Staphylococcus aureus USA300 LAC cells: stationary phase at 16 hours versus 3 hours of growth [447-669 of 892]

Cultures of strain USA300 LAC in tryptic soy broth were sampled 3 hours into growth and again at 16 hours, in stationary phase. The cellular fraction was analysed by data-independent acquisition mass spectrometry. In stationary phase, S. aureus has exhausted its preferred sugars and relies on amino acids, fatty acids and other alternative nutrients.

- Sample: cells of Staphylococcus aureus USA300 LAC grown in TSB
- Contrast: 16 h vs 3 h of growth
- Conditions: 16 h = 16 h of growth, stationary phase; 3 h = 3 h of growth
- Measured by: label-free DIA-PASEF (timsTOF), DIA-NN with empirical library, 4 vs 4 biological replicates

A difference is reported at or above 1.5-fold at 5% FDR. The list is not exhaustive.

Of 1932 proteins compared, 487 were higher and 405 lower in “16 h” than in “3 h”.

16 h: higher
- SAUSA300_2097 (NAD(P)-binding domain-containing protein); 2.5-fold, 4/4 agree
- gcvH (Glycine cleavage system H protein); 2.5-fold, 4/4 agree
- SAUSA300_1690 (Putative thioredoxin); 2.5-fold, 4/4 agree
- nanE (Putative N-acetylmannosamine-6-phosphate 2-epimerase); 2.5-fold, 4/4 agree
- truB (tRNA pseudouridine synthase B); 2.5-fold, 4/4 agree
- proC (Pyrroline-5-carboxylate reductase); 2.5-fold, 4/4 agree
- mtlD (Mannitol-1-phosphate 5-dehydrogenase); 2.5-fold, 4/4 agree
- spxA (Global transcriptional regulator Spx); 2.5-fold, 4/4 agree
- SAUSA300_2144 (Alkaline shock response membrane anchor protein AmaP); 2.5-fold, 4/4 agree
- SAUSA300_2445 (Transcriptional regulator, MerR family); 2.4-fold, 4/4 agree
- SAUSA300_1460 (Peptidase, M20/M25/M40 family); 2.4-fold, 4/4 agree
- sucD (Succinate--CoA ligase [ADP-forming] subunit alpha); 2.4-fold, 4/4 agree
- gpmA (2,3-bisphosphoglycerate-dependent phosphoglycerate mutase); 2.4-fold, 4/4 agree
- SAUSA300_0208 (Putative maltose ABC transporter, ATP-binding protein); 2.4-fold, 4/4 agree
- hrcA (Heat-inducible transcription repressor HrcA); 2.4-fold, 4/4 agree
- SAUSA300_1697 (Putative dipeptidase SAUSA300_1697); 2.4-fold, 4/4 agree
- atl (Bifunctional autolysin); 2.4-fold, 4/4 agree
- SAUSA300_0394 (FAD/NAD(P)-binding Rossmann fold Superfamily); 2.4-fold, 4/4 agree
- SAUSA300_0880 (L-threonylcarbamoyladenylate synthase); 2.4-fold, 4/4 agree
- SAUSA300_1905 (Peptidase C45 hydrolase domain-containing protein); 2.3-fold, 4/4 agree
- SAUSA300_1744 (Uncharacterized protein); 2.3-fold, 4/4 agree
- SAUSA300_1844 (thioredoxin-dependent peroxiredoxin); 2.3-fold, 4/4 agree
- SAUSA300_1771 (DUF1828 domain-containing protein); 2.3-fold, 4/4 agree
- SAUSA300_2378 (Uncharacterized protein); 2.3-fold, 4/4 agree
- SAUSA300_1987 (Hydrolase, carbon-nitrogen family); 2.3-fold, 4/4 agree
- SAUSA300_1804 (Glucosamine-6-phosphate isomerase); 2.3-fold, 4/4 agree
- SAUSA300_0550 (Glycosyl transferase, group 1 family protein); 2.3-fold, 4/4 agree
- SAUSA300_1725 (Transaldolase); 2.3-fold, 4/4 agree
- tpx (Thiol peroxidase); 2.3-fold, 4/4 agree
- SAUSA300_pUSA010004 (Uncharacterized protein); 2.3-fold, 4/4 agree
- SAUSA300_1230 (Uncharacterized protein); 2.3-fold, 4/4 agree
- treP (PTS system, trehalose-specific IIBC component); 2.3-fold, 4/4 agree
- SAUSA300_1566 (Carboxyltransferase domain-containing protein); 2.3-fold, 4/4 agree
- spoVG (Putative septation protein SpoVG); 2.3-fold, 4/4 agree
- splB (Serine protease SplB); 2.3-fold, 4/4 agree
- mtlF (PTS system mannitol-specific EIICB component); 2.2-fold, 4/4 agree
- ssaA (Secretory antigen SsaA); 2.2-fold, 4/4 agree
- SAUSA300_0790 (Putative arsenate reductase); 2.2-fold, 4/4 agree
- cobB (NAD-dependent protein deacetylase); 2.2-fold, 4/4 agree
- SAUSA300_0079 (Putative lipoprotein); 2.2-fold, 4/4 agree
- SAUSA300_1437 (PhiSLT ORF204-like protein); 2.2-fold, 4/4 agree
- opuCd (Glycine betaine/carnitine/choline transport system permease); 2.2-fold, 4/4 agree
- SAUSA300_2093 (DUF393 domain-containing protein); 2.2-fold, 4/4 agree
- SAUSA300_2332 (Heat shock protein); 2.2-fold, 4/4 agree
- SAUSA300_0390 (Phage protein); 2.2-fold, 4/4 agree
- SAUSA300_1258 (Tautomerase); 2.2-fold, 4/4 agree
- cap5F (Capsular polysaccharide biosynthesis protein Cap5F); 2.2-fold, 4/4 agree
- SAUSA300_0688 (Oxidoreductase, aldo/keto reductase family); 2.2-fold, 4/4 agree
- azoR (FMN-dependent NADH:quinone oxidoreductase); 2.2-fold, 4/4 agree
- moeA (Molybdopterin molybdenumtransferase); 2.1-fold, 4/4 agree
- SAUSA300_1561 (Putative membrane protein); 2.1-fold, 4/4 agree
- SAUSA300_1449 (MutT/nudix family protein); 2.1-fold, 4/4 agree
- codY (Global transcriptional regulator CodY); 2.1-fold, 4/4 agree
- lukS-PV (Panton-Valentine leukocidin, LukS-PV); 2.1-fold, 4/4 agree
- fhs (Formate--tetrahydrofolate ligase); 2.1-fold, 4/4 agree
- SAUSA300_0656 (DUF985 domain-containing protein); 2.1-fold, 4/4 agree
- SAUSA300_1965 (Conserved hypothetical phage protein); 2.1-fold, 4/4 agree
- ribD (Riboflavin biosynthesis protein RibD); 2.1-fold, 4/4 agree
- ampA (Probable cytosol aminopeptidase); 2.1-fold, 4/4 agree
- ureE (Urease accessory protein UreE); 2.1-fold, 4/4 agree
- deoB (Phosphopentomutase); 2.1-fold, 4/4 agree
- SAUSA300_0559 (Putative long chain fatty acid-CoA ligase VraA); 2.1-fold, 4/4 agree
- SAUSA300_2625 (Transcriptional regulator, PadR family); 2.1-fold, 4/4 agree
- pyc (Pyruvate carboxylase); 2.1-fold, 4/4 agree
- SAUSA300_0181 (Putative long chain fatty acid-CoA ligase VraA); 2.1-fold, 4/4 agree
- uvrB (UvrABC system protein B); 2.1-fold, 4/4 agree
- pepT (Peptidase T); 2.1-fold, 4/4 agree
- SAUSA300_1010 (DUF2197 domain-containing protein); 2-fold, 4/4 agree
- SAUSA300_1291 (Uncharacterized hydrolase SAUSA300_1291); 2-fold, 4/4 agree
- SAUSA300_0097 (DNA2/NAM7 helicase-like C-terminal domain-containing protein); 2-fold, 4/4 agree
- plc (1-phosphatidylinositol phosphodiesterase); 2-fold, 4/4 agree
- SAUSA300_0847 (Thioesterase domain-containing protein); 2-fold, 4/4 agree
- SAUSA300_1203 (DNA-binding protein); 2-fold, 4/4 agree
- SAUSA300_0277 (Putative staphyloxanthin biosynthesis protein); 2-fold, 4/4 agree
- SAUSA300_0856 (Kinase); 2-fold, 4/4 agree
- SAUSA300_0003 (Uncharacterized protein); 2-fold, 4/4 agree
- walR (Transcriptional regulatory protein WalR); 2-fold, 4/4 agree
- SAUSA300_0372 (Putative lipoprotein); 2-fold, 4/4 agree
- ldh2 (L-lactate dehydrogenase 2); 2-fold, 4/4 agree
- glcT (Protein GlcT); 2-fold, 4/4 agree
- SAUSA300_0871 (Uncharacterized protein SAUSA300_0871); 1.9-fold, 4/4 agree
- SAUSA300_1850 (Metal-dependent hydrolase); 1.9-fold, 4/4 agree
- SAUSA300_1100 (PhnB-like domain-containing protein); 1.9-fold, 4/4 agree
- fda (Fructose-bisphosphate aldolase class 1); 1.9-fold, 4/4 agree
- pgcA (Phosphoglucomutase); 1.9-fold, 4/4 agree
- ureA (Urease subunit gamma); 1.9-fold, 4/4 agree
- SAUSA300_2492 (Acetyltransferase); 1.9-fold, 4/4 agree
- SAUSA300_0843 (Core domain-containing protein); 1.9-fold, 4/4 agree
- groES (Co-chaperonin GroES); 1.9-fold, 4/4 agree
- murI (Glutamate racemase); 1.9-fold, 4/4 agree
- copB (Probable copper-transporting P-type ATPase B); 1.9-fold, 4/4 agree
- SAUSA300_0749 (Gluconeogenesis factor); 1.9-fold, 4/4 agree
- SAUSA300_1795 (UPF0342 protein SAUSA300_1795); 1.9-fold, 4/4 agree
- SAUSA300_1204 (DNA-binding protein); 1.9-fold, 4/4 agree
- SAUSA300_0816 (UPF0337 protein SAUSA300_0816); 1.9-fold, 4/4 agree
- SAUSA300_2400 (Glutamyl-aminopeptidase); 1.9-fold, 4/4 agree
- SAUSA300_0147 (5' nucleotidase family protein); 1.9-fold, 4/4 agree
- gltC (LysR family regulatory protein); 1.9-fold, 4/4 agree
- sodM (Superoxide dismutase [Mn/Fe] 2); 1.9-fold, 4/4 agree
- SAUSA300_1135 (Putative membrane protein); 1.9-fold, 4/4 agree
- SAUSA300_2580 (Isochorismatase family protein); 1.9-fold, 4/4 agree
- rpsA (Small ribosomal subunit protein bS1); 1.9-fold, 4/4 agree
- ahpF (Alkyl hydroperoxide reductase subunit F); 1.9-fold, 4/4 agree
- SAUSA300_1299 (TelA-like protein SAUSA300_1299); 1.9-fold, 4/4 agree
- SAUSA300_0664 (Uncharacterized protein); 1.9-fold, 4/4 agree
- SAUSA300_2276 (Peptidase, M20/M25/M40 family); 1.9-fold, 4/4 agree
- SAUSA300_1318 (DegV family protein); 1.9-fold, 4/4 agree
- SAUSA300_2522 (DUF4176 domain-containing protein); 1.9-fold, 4/4 agree
- SAUSA300_2068 (UPF0340 protein SAUSA300_2068); 1.9-fold, 4/4 agree
- SAUSA300_0086 (Uncharacterized protein); 1.9-fold, 4/4 agree
- SAUSA300_0234 (nitric oxide dioxygenase); 1.9-fold, 4/4 agree
- SAUSA300_0012 (Putative homoserine O-acetyltransferase); 1.9-fold, 4/4 agree

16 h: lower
- SAUSA300_0595 (DUF1934 family protein); 1.8-fold, 4/4 agree
- SAUSA300_0809 (Putative DNA primase); 1.8-fold, 4/4 agree
- ecfT (Energy-coupling factor transporter transmembrane protein EcfT); 1.8-fold, 4/4 agree
- SAUSA300_2020 (Protein SprT-like); 1.8-fold, 3/3 agree
- SAUSA300_0464 (Methyltransferase); 1.8-fold, 4/4 agree
- topB (DNA topoisomerase 3); 1.8-fold, 4/4 agree
- rpsU (Small ribosomal subunit protein bS21); 1.8-fold, 4/4 agree
- SAUSA300_1573 (Putative pre-16S rRNA nuclease); 1.8-fold, 4/4 agree
- SAUSA300_1700 (Polysaccharide biosynthesis protein); 1.8-fold, 4/4 agree
- esxD (Type VII secretion system extracellular protein D); 1.8-fold, 4/4 agree
- trmB (tRNA (guanine-N(7)-)-methyltransferase); 1.8-fold, 4/4 agree
- mraY (Phospho-N-acetylmuramoyl-pentapeptide-transferase); 1.8-fold, 4/4 agree
- tdk (Thymidine kinase); 1.8-fold, 4/4 agree
- SAUSA300_1492 (Putative lipoprotein); 1.8-fold, 4/4 agree
- opuD (Glycine betaine transporter opuD); 1.8-fold, 4/4 agree
- mobA (Probable molybdenum cofactor guanylyltransferase); 1.8-fold, 4/4 agree
- SAUSA300_1241 (DUF1453 family protein); 1.8-fold, 4/4 agree
- SAUSA300_0716 (Ribonucleoside-diphosphate reductase); 1.8-fold, 4/4 agree
- SAUSA300_2555 (Glutathione peroxidase); 1.8-fold, 4/4 agree
- SAUSA300_0349 (DUF1398 domain-containing protein); 1.8-fold, 4/4 agree
- SAUSA300_2021 (S1 RNA binding domain protein); 1.8-fold, 4/4 agree
- recF (DNA replication and repair protein RecF); 1.8-fold, 4/4 agree
- SAUSA300_1938 (Phi77 ORF006-like protein, putative capsid protein); 1.8-fold, 4/4 agree
- mnhG1 (Na(+)/H(+) antiporter subunit G1); 1.8-fold, 4/4 agree
- tagG (Transport permease protein); 1.8-fold, 4/4 agree
- SAUSA300_0641 (Putative lipase/esterase); 1.8-fold, 4/4 agree
- nadD (Probable nicotinate-nucleotide adenylyltransferase); 1.8-fold, 4/4 agree
- SAUSA300_0575 (UPF0741 protein SAUSA300_0575); 1.8-fold, 4/4 agree
- metN1 (Methionine import ATP-binding protein MetN 1); 1.8-fold, 4/4 agree
- isdA (Iron-regulated surface determinant protein A); 1.8-fold, 4/4 agree
- SAUSA300_0712 (Amino acid/peptide transporter (Peptide:H+ symporter)); 1.8-fold, 4/4 agree
- sun (16S rRNA (cytosine(967)-C(5))-methyltransferase); 1.8-fold, 4/4 agree
- SAUSA300_2065 (UDP-N-acetylglucosamine 2-epimerase (non-hydrolyzing)); 1.8-fold, 4/4 agree
- SAUSA300_1495 (Uncharacterized protein); 1.8-fold, 4/4 agree
- SAUSA300_2099 (Cation efflux family protein); 1.8-fold, 4/4 agree
- SAUSA300_1084 (YggT family protein); 1.8-fold, 4/4 agree
- SAUSA300_0564 (YwdI family protein); 1.8-fold, 4/4 agree
- acpS (Holo-[acyl-carrier-protein] synthase); 1.7-fold, 4/4 agree
- femA (Aminoacyltransferase FemA); 1.7-fold, 4/4 agree
- typA (Large ribosomal subunit assembly factor BipA); 1.7-fold, 4/4 agree
- SAUSA300_0303 (Putative lipoprotein); 1.7-fold, 4/4 agree
- SAUSA300_1240 (UPF0154 protein SAUSA300_1240); 1.7-fold, 4/4 agree
- SAUSA300_1892 (UPF0316 protein SAUSA300_1892); 1.7-fold, 4/4 agree
- SAUSA300_0114 (HTH-type transcriptional regulator SarS); 1.7-fold, 4/4 agree
- rsmH (Ribosomal RNA small subunit methyltransferase H); 1.7-fold, 4/4 agree
- tagH (Teichoic acids export ATP-binding protein TagH); 1.7-fold, 4/4 agree
- lipL (Octanoyl-[GcvH]:protein N-octanoyltransferase); 1.7-fold, 4/4 agree
- nusB (Transcription antitermination protein NusB); 1.7-fold, 4/4 agree
- SAUSA300_0443 (YibE/F-like protein); 1.7-fold, 4/4 agree
- SAUSA300_2304 (Putative membrane protein); 1.7-fold, 4/4 agree
- menA (1,4-dihydroxy-2-naphthoate octaprenyltransferase); 1.7-fold, 4/4 agree
- SAUSA300_0998 (Uncharacterized protein); 1.7-fold, 4/4 agree
- argC (N-acetyl-gamma-glutamyl-phosphate reductase); 1.7-fold, 4/4 agree
- smc (Chromosome partition protein Smc); 1.7-fold, 4/4 agree
- ecfA2 (Energy-coupling factor transporter ATP-binding protein EcfA2); 1.7-fold, 4/4 agree
- murT (Lipid II isoglutaminyl synthase (glutamine-hydrolyzing) subunit MurT); 1.7-fold, 4/4 agree
- SAUSA300_2453 (ABC transporter, ATP-binding protein); 1.7-fold, 4/4 agree
- SAUSA300_2255 (Monooxygenase family protein); 1.7-fold, 4/4 agree
- sdrD (Serine-aspartate repeat-containing protein D); 1.7-fold, 4/4 agree
- SAUSA300_0107 (Na/Pi cotransporter family protein); 1.7-fold, 4/4 agree
- ligA (DNA ligase); 1.7-fold, 4/4 agree
- polC (DNA polymerase III PolC-type); 1.7-fold, 4/4 agree
- parE (DNA topoisomerase 4 subunit B); 1.7-fold, 4/4 agree
- truA (tRNA pseudouridine synthase A); 1.7-fold, 4/4 agree
- SAUSA300_0283 (Type VII secretion system protein EssC); 1.7-fold, 4/4 agree
- potD (Spermidine/putrescine ABC transporter, spermidine/putrescine-binding protein); 1.7-fold, 4/4 agree
- radA (DNA repair protein RadA); 1.7-fold, 4/4 agree
- SAUSA300_1183 (Pyruvate ferredoxin oxidoreductase, beta subunit); 1.7-fold, 4/4 agree
- SAUSA300_2406 (Putative transporter); 1.7-fold, 4/4 agree
- panE (2-dehydropantoate 2-reductase); 1.7-fold, 4/4 agree
- rnpA (Ribonuclease P protein component); 1.7-fold, 4/4 agree
- SAUSA300_1662 (Aminotransferase, class V); 1.7-fold, 4/4 agree
- rnhC (Ribonuclease HIII); 1.7-fold, 4/4 agree
- SAUSA300_2085 (DUF2750 domain-containing protein); 1.7-fold, 4/4 agree
- SAUSA300_0956 (GCN5-related N-acetyltransferase); 1.7-fold, 4/4 agree
- SAUSA300_1556 (Putative GTP-binding protein); 1.7-fold, 4/4 agree
- pth (Peptidyl-tRNA hydrolase); 1.7-fold, 4/4 agree
- recR (Recombination protein RecR); 1.7-fold, 4/4 agree
- xpt (Xanthine phosphoribosyltransferase); 1.7-fold, 4/4 agree
- SAUSA300_2363 (Cation efflux family protein); 1.7-fold, 4/4 agree
- SAUSA300_0251 (Putative teichoic acid biosynthesis protein); 1.7-fold, 4/4 agree
- trmD (tRNA (guanine-N(1)-)-methyltransferase); 1.7-fold, 4/4 agree
- SAUSA300_2586 (Accessory secretory protein Asp2); 1.7-fold, 4/4 agree
- SAUSA300_1314 (UPF0346 protein SAUSA300_1314); 1.7-fold, 4/4 agree
- prmA (Ribosomal protein L11 methyltransferase); 1.6-fold, 4/4 agree
- phoR (Sensor protein kinase WalK); 1.6-fold, 4/4 agree
- SAUSA300_0591 (Acetyltransferase, GNAT family); 1.6-fold, 4/4 agree
- mnhA1 (Na(+)/H(+) antiporter subunit A1); 1.6-fold, 4/4 agree
- SAUSA300_0223 (Staphylococcal complement inhibitor); 1.6-fold, 4/4 agree
- SAUSA300_1642 (D-serine/D-alanine/glycine transporter); 1.6-fold, 4/4 agree
- SAUSA300_0089 (tRNA-dihydrouridine synthase); 1.6-fold, 4/4 agree
- guaA (GMP synthase [glutamine-hydrolyzing]); 1.6-fold, 4/4 agree
- SAUSA300_1859 (Uncharacterized protein); 1.6-fold, 4/4 agree
- brnQ (Branched-chain amino acid transport system carrier protein); 1.6-fold, 4/4 agree
- SAUSA300_0199 (RES domain-containing protein); 1.6-fold, 4/4 agree
- essB (Type VII secretion system protein EssB); 1.6-fold, 4/4 agree
- mnhD1 (Na(+)/H(+) antiporter subunit D1); 1.6-fold, 4/4 agree
- SAUSA300_0430 (Serine aminopeptidase S33 domain-containing protein); 1.6-fold, 4/4 agree
- SAUSA300_1809 (Putative membrane protein); 1.6-fold, 4/4 agree
- corA (Magnesium transport protein CorA); 1.6-fold, 4/4 agree
- SAUSA300_1739 (Excalibur calcium-binding domain-containing protein); 1.6-fold, 4/4 agree
- dltB (Teichoic acid D-alanyltransferase); 1.6-fold, 4/4 agree
- SAUSA300_1182 (Pyruvate ferredoxin oxidoreductase, alpha subunit); 1.6-fold, 4/4 agree
- SAUSA300_0485 (Cell-division initiation protein); 1.6-fold, 4/4 agree
- ptpB (Low molecular weight protein-tyrosine-phosphatase PtpB); 1.6-fold, 4/4 agree
- SAUSA300_2317 (Putative zinc-binding dehydrogenase); 1.6-fold, 4/4 agree
- ftsH (ATP-dependent zinc metalloprotease FtsH); 1.6-fold, 4/4 agree
- SAUSA300_2296 (Esterase-like protein); 1.6-fold, 4/4 agree
- murE (UDP-N-acetylmuramoyl-L-alanyl-D-glutamate--L-lysine ligase); 1.6-fold, 4/4 agree
- proS (Proline--tRNA ligase); 1.6-fold, 4/4 agree
- cobI (Transporter, CorA family); 1.6-fold, 4/4 agree